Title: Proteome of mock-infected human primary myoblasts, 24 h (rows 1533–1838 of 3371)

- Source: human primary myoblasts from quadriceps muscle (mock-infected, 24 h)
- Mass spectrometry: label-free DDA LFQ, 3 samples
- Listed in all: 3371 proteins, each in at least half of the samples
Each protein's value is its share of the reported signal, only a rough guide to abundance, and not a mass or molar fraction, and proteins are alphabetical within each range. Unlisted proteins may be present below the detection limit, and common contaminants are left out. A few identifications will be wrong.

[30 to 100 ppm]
symbol,protein_name
AAK1,AP2-associated protein kinase 1
ABCD3,ATP-binding cassette sub-family D member 3
ACAT2,"Acetyl-CoA acetyltransferase, cytosolic"
ACIN1,Apoptotic chromatin condensation inducer in the nucleus
ACSL4,Long-chain-fatty-acid--CoA ligase 4
ACTR1B,Beta-centractin
ACY1,Aminoacylase-1
AFAP1,Actin filament-associated protein 1
AGL,Glycogen debranching enzyme
AGPS,"Alkyldihydroxyacetonephosphate synthase, peroxisomal"
AKAP9,A-kinase anchor protein 9
ANK3,Ankyrin-3
ARF5,ADP-ribosylation factor 5
ARHGEF17,Rho guanine nucleotide exchange factor 17
ARHGEF18,Rho guanine nucleotide exchange factor 18
ARSB,Arylsulfatase B
ASAH1,Acid ceramidase
ASCC3,Activating signal cointegrator 1 complex subunit 3
ATP1B3,Sodium/potassium-transporting ATPase subunit beta-3
ATP6V0D1,V-type proton ATPase subunit d 1
ATP6V1D,V-type proton ATPase subunit D
BAG6,Large proline-rich protein BAG6
BID,BH3-interacting domain death agonist
BRK1,Protein BRICK1
BZW2,eIF5-mimic protein 1
C11orf68,UPF0696 protein C11orf68
C1orf198,Uncharacterized protein C1orf198
CARM1,Histone-arginine methyltransferase CARM1
CASK,Peripheral plasma membrane protein CASK
CAVIN2,Caveolae-associated protein 2
CCDC22,Coiled-coil domain-containing protein 22
CD47,Leukocyte surface antigen CD47
CHMP2A,Charged multivesicular body protein 2a
CIAPIN1,Anamorsin
CLPTM1,Putative lipid scramblase CLPTM1
CNP,"2',3'-cyclic-nucleotide 3'-phosphodiesterase"
CNPY4,Protein canopy homolog 4
COL4A2,Collagen alpha-2(IV) chain
COPS8,COP9 signalosome complex subunit 8
CPSF7,Cleavage and polyadenylation specificity factor subunit 7
CUL1,Cullin-1
CUL4A,Cullin-4A
CYB5B,Cytochrome b5 type B
DAZAP1,DAZ-associated protein 1
DDX46,Probable ATP-dependent RNA helicase DDX46
DIAPH1,Protein diaphanous homolog 1
DNAJC7,DnaJ homolog subfamily C member 7
DOCK7,Dedicator of cytokinesis protein 7
DPP9,Dipeptidyl peptidase 9
DRG2,Developmentally-regulated GTP-binding protein 2
ECPAS,Proteasome adapter and scaffold protein ECM29
EDC4,Enhancer of mRNA-decapping protein 4
EIF2AK2,"Interferon-induced, double-stranded RNA-activated protein kinase"
EIF2B1,Translation initiation factor eIF2B subunit alpha
ERC1,ELKS/Rab6-interacting/CAST family member 1
EXOC7,Exocyst complex component 7
EXOC8,Exocyst complex component 8
FAH,Fumarylacetoacetase
FAM3C,Protein FAM3C
FDPS,Farnesyl pyrophosphate synthase
FHL1,Four and a half LIM domains protein 1
FKBP15,FK506-binding protein 15
GIPC1,PDZ domain-containing protein GIPC1
GIT2,ARF GTPase-activating protein GIT2
GMPS,GMP synthase [glutamine-hydrolyzing]
GNPNAT1,Glucosamine 6-phosphate N-acetyltransferase
GPD2,"Glycerol-3-phosphate dehydrogenase, mitochondrial"
GTPBP4,GTP-binding protein 4
H1-2,Histone H1.2
HADH,"Hydroxyacyl-coenzyme A dehydrogenase, mitochondrial"
HBS1L,HBS1-like protein
HDGFL2,Hepatoma-derived growth factor-related protein 2
HERC4,Probable E3 ubiquitin-protein ligase HERC4
HMGB2,High mobility group protein B2
HSD17B12,Very-long-chain 3-oxoacyl-CoA reductase
IDE,Insulin-degrading enzyme
IGF2BP3,Insulin-like growth factor 2 mRNA-binding protein 3
IST1,IST1 homolog
JPT2,Jupiter microtubule associated homolog 2
KPNA2,Importin subunit alpha-1
LAMP2,Lysosome-associated membrane glycoprotein 2
LIN7C,Protein lin-7 homolog C
LMF2,Lipase maturation factor 2
LRRFIP2,Leucine-rich repeat flightless-interacting protein 2
LSM2,U6 snRNA-associated Sm-like protein LSm2
LYPLA1,Acyl-protein thioesterase 1
MAP1S,Microtubule-associated protein 1S
MAP2K3,Dual specificity mitogen-activated protein kinase kinase 3
MAP4K4,Mitogen-activated protein kinase kinase kinase kinase 4
MBNL1,Muscleblind-like protein 1
MEAK7,MTOR-associated protein MEAK7
MINPP1,Multiple inositol polyphosphate phosphatase 1
MOB1A,MOB kinase activator 1A
MT-CO2,Cytochrome c oxidase subunit 2
MXRA7,Matrix-remodeling-associated protein 7
MYO5A,Unconventional myosin-Va
NAA50,N-alpha-acetyltransferase 50
NAE1,NEDD8-activating enzyme E1 regulatory subunit
NDUFA5,NADH dehydrogenase [ubiquinone] 1 alpha subcomplex subunit 5
NEK9,Serine/threonine-protein kinase Nek9
NIT2,Omega-amidase NIT2
OCIAD1,OCIA domain-containing protein 1
PACS1,Phosphofurin acidic cluster sorting protein 1
PDCD10,Programmed cell death protein 10
PEF1,Peflin
PELO,Protein pelota homolog
PLBD2,Putative phospholipase B-like 2
PLXNB2,Plexin-B2
PNN,Pinin
POTEE/POTEF,POTE ankyrin domain family member E
PPCS,Phosphopantothenate--cysteine ligase
PPIL1,Peptidyl-prolyl cis-trans isomerase-like 1
PPP2R5D,Serine/threonine-protein phosphatase 2A 56 kDa regulatory subunit delta isoform
PRKCA,Protein kinase C alpha type
PSME3,Proteasome activator complex subunit 3
PSPC1,Paraspeckle component 1
PSPH,Phosphoserine phosphatase
RAB32,Ras-related protein Rab-32
RAB5A,Ras-related protein Rab-5A
RABGGTA,Geranylgeranyl transferase type-2 subunit alpha
RCC2,Protein RCC2
RPE,Ribulose-phosphate 3-epimerase
RPL36AL,Ribosomal protein eL42-like
SAE1,SUMO-activating enzyme subunit 1
SEC24A,Protein transport protein Sec24A
SEL1L,Protein sel-1 homolog 1
SEPHS1,"Selenide, water dikinase 1"
SF3A2,Splicing factor 3A subunit 2
SF3A3,Splicing factor 3A subunit 3
SGCD,Delta-sarcoglycan
SKIC8,Superkiller complex protein 8
SMAP,Small acidic protein
SNAP23,Synaptosomal-associated protein 23
SNRPA1,U2 small nuclear ribonucleoprotein A'
SNTB1,Beta-1-syntrophin
SORD,Sorbitol dehydrogenase
SPCS3,Signal peptidase complex subunit 3
SRRT,Serrate RNA effector molecule homolog
SRSF10,Serine/arginine-rich splicing factor 10
SRSF6,Serine/arginine-rich splicing factor 6
STK24,Serine/threonine-protein kinase 24
STK38,Serine/threonine-protein kinase 38
STUB1,E3 ubiquitin-protein ligase CHIP
STX4,Syntaxin-4
SUCLG1,"Succinate--CoA ligase [ADP/GDP-forming] subunit alpha, mitochondrial"
TMEM109,Voltage-gated monoatomic cation channel TMEM109
TNS3,Tensin-3
TOM1L2,TOM1-like protein 2
TP53BP1,TP53-binding protein 1
TRIP11,Thyroid receptor-interacting protein 11
TTC1,Tetratricopeptide repeat protein 1
UBFD1,Ubiquitin domain-containing protein UBFD1
UQCRB,Cytochrome b-c1 complex subunit 7
UROD,Uroporphyrinogen decarboxylase
VPS45,Vacuolar protein sorting-associated protein 45
VPS4A,Vacuolar protein sorting-associated protein 4A
WASHC4,WASH complex subunit 4
WNK1,Serine/threonine-protein kinase WNK1
XRN1,5'-3' exoribonuclease 1
YTHDF2,YTH domain-containing family protein 2
ZMPSTE24,CAAX prenyl protease 1 homolog
ZPR1,Zinc finger protein ZPR1

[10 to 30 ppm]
gene,protein
ACOT13,Acyl-coenzyme A thioesterase 13
ACP2,Lysosomal acid phosphatase
ADAM10,Disintegrin and metalloproteinase domain-containing protein 10
ADAR,Double-stranded RNA-specific adenosine deaminase
ADPGK,ADP-dependent glucokinase
API5,Apoptosis inhibitor 5
ARL8B,ADP-ribosylation factor-like protein 8B
BLMH,Bleomycin hydrolase
CASP3,Caspase-3
CDC42EP1,Cdc42 effector protein 1
CDK4,Cyclin-dependent kinase 4
CELF2,CUGBP Elav-like family member 2
CHMP1B,Charged multivesicular body protein 1b
COL8A1,Collagen alpha-1(VIII) chain
COPZ2,Coatomer subunit zeta-2
CPSF6,Cleavage and polyadenylation specificity factor subunit 6
CTSL,Procathepsin L
CYRIB,CYFIP-related Rac1 interactor B
CZIB,CXXC motif containing zinc binding protein
DEK,Protein DEK
DHX29,ATP-dependent RNA helicase DHX29
DLAT,"Dihydrolipoyllysine-residue acetyltransferase component of pyruvate dehydrogenase complex, mitochondrial"
DNAJB6,DnaJ homolog subfamily B member 6
DNMBP,Dynamin-binding protein
DNPEP,Aspartyl aminopeptidase
DPP7,Dipeptidyl peptidase 2
DPY30,Protein dpy-30 homolog
EML2,Echinoderm microtubule-associated protein-like 2
EPB41L3,Band 4.1-like protein 3
EPS15L1,Epidermal growth factor receptor substrate 15-like 1
EXOC4,Exocyst complex component 4
FAM98B,Protein FAM98B
FCHO2,F-BAR domain only protein 2
FN3KRP,Ketosamine-3-kinase
FRMD6,FERM domain-containing protein 6
FXR2,RNA-binding protein FXR2
GCLM,Glutamate--cysteine ligase regulatory subunit
GIGYF2,GRB10-interacting GYF protein 2
GMPPA,Mannose-1-phosphate guanylyltransferase regulatory subunit alpha
GMPPB,Mannose-1-phosphate guanylyltransferase catalytic subunit beta
GRSF1,G-rich sequence factor 1
HACD3,Very-long-chain (3R)-3-hydroxyacyl-CoA dehydratase 3
HCFC1,Host cell factor 1
HMGA2,High mobility group protein HMGI-C
HMGN4,High mobility group nucleosome-binding domain-containing protein 4
HSBP1,Heat shock factor-binding protein 1
HSDL2,Hydroxysteroid dehydrogenase-like protein 2
IARS2,"Isoleucine--tRNA ligase, mitochondrial"
IDH3A,"Isocitrate dehydrogenase [NAD] subunit alpha, mitochondrial"
IPO9,Importin-9
IRGQ,Immunity-related GTPase family Q protein
ISG15,Ubiquitin-like protein ISG15
KIF2A,Kinesin-like protein KIF2A
LNPK,Endoplasmic reticulum junction formation protein lunapark
LSM6,U6 snRNA-associated Sm-like protein LSm6
LTBP2,Latent-transforming growth factor beta-binding protein 2
LUC7L3,Luc7-like protein 3
LZIC,Protein LZIC
M6PR,Cation-dependent mannose-6-phosphate receptor
MAGOH/MAGOHB,Protein mago nashi homolog
MAGT1,Dolichyl-diphosphooligosaccharide--protein glycosyltransferase subunit MAGT1
MAPK14,Mitogen-activated protein kinase 14
MCRIP1,Mapk-regulated corepressor-interacting protein 1
MEST,Mesoderm-specific transcript homolog protein
METAP2,Methionine aminopeptidase 2
MMP2,72 kDa type IV collagenase
MYG1,MYG1 exonuclease
NADK2,"NAD kinase 2, mitochondrial"
NAXE,NAD(P)H-hydrate epimerase
NBAS,NBAS subunit of NRZ tethering complex
NDUFA8,NADH dehydrogenase [ubiquinone] 1 alpha subcomplex subunit 8
NDUFA9,"NADH dehydrogenase [ubiquinone] 1 alpha subcomplex subunit 9, mitochondrial"
NHLRC2,NHL repeat-containing protein 2
NOLC1,Nucleolar and coiled-body phosphoprotein 1
NOTCH2,Neurogenic locus notch homolog protein 2
NT5C2,Cytosolic purine 5'-nucleotidase
NUDCD3,NudC domain-containing protein 3
NUFIP2,FMR1-interacting protein NUFIP2
NUP155,Nuclear pore complex protein Nup155
PABPN1,Polyadenylate-binding protein 2
PAIP1,Polyadenylate-binding protein-interacting protein 1
PFAS,Phosphoribosylformylglycinamidine synthase
PGM2L1,"Glucose 1,6-bisphosphate synthase"
PIN1,Peptidyl-prolyl cis-trans isomerase NIMA-interacting 1
PITRM1,"Presequence protease, mitochondrial"
PLCB4,"1-phosphatidylinositol 4,5-bisphosphate phosphodiesterase beta-4"
PLD3,5'-3' exonuclease PLD3
PLPBP,Pyridoxal phosphate homeostasis protein
PNPO,Pyridoxine-5'-phosphate oxidase
POGLUT2,Protein O-glucosyltransferase 2
POLR2B,DNA-directed RNA polymerase II subunit RPB2
PPID,Peptidyl-prolyl cis-trans isomerase D
PPP5C,Serine/threonine-protein phosphatase 5
PPP6C,Serine/threonine-protein phosphatase 6 catalytic subunit
PRAF2,PRA1 family protein 2
PRKAG1,5'-AMP-activated protein kinase subunit gamma-1
PRPF40A,Pre-mRNA-processing factor 40 homolog A
PRRC2A,Protein PRRC2A
RBM39,RNA-binding protein 39
RBM4/RBM4B,RNA-binding protein 4
RBM8A,RNA-binding protein 8A
RELA,Transcription factor p65
RPA1,Replication protein A 70 kDa DNA-binding subunit
RPL26L1,Ribosomal protein uL24-like
SART1,U4/U6.U5 tri-snRNP-associated protein 1
SCAMP3,Secretory carrier-associated membrane protein 3
SCCPDH,Saccharopine dehydrogenase-like oxidoreductase
SCYL2,SCY1-like protein 2
SDF2L1,Stromal cell-derived factor 2-like protein 1
SERPINB8,Serpin B8
SERPINE2,Glia-derived nexin
SLC16A3,Monocarboxylate transporter 4
SLC4A7,Sodium bicarbonate cotransporter 3
SLTM,SAFB-like transcription modulator
SMU1,WD40 repeat-containing protein SMU1
SNRPA,U1 small nuclear ribonucleoprotein A
SNRPE,Small nuclear ribonucleoprotein E
SPCS1,Signal peptidase complex subunit 1
SPECC1,Cytospin-B
STXBP1,Syntaxin-binding protein 1
SURF4,Surfeit locus protein 4
SYAP1,Synapse-associated protein 1
TBC1D2,TBC1 domain family member 2A
TBCE,Tubulin-specific chaperone E
TGFB1I1,Transforming growth factor beta-1-induced transcript 1 protein
TM9SF3,Transmembrane 9 superfamily member 3
TMEM33,Transmembrane protein 33
TMPO,"Lamina-associated polypeptide 2, isoforms beta/gamma"
TOMM34,Mitochondrial import receptor subunit TOM34
TRA2A,Transformer-2 protein homolog alpha
TRAP1,"Heat shock protein 75 kDa, mitochondrial"
TRIM3,Tripartite motif-containing protein 3
TRIO,Triple functional domain protein
TTLL12,Tubulin--tyrosine ligase-like protein 12
UFC1,Ubiquitin-fold modifier-conjugating enzyme 1
USP10,Ubiquitin carboxyl-terminal hydrolase 10
VPS16,Vacuolar protein sorting-associated protein 16 homolog
WASF2,Actin-binding protein WASF2
WASHC5,WASH complex subunit 5
WDR44,WD repeat-containing protein 44
WDR77,Methylosome protein WDR77
YIF1A,Protein YIF1A
YIPF5,Protein YIPF5
YLPM1,YLP motif-containing protein 1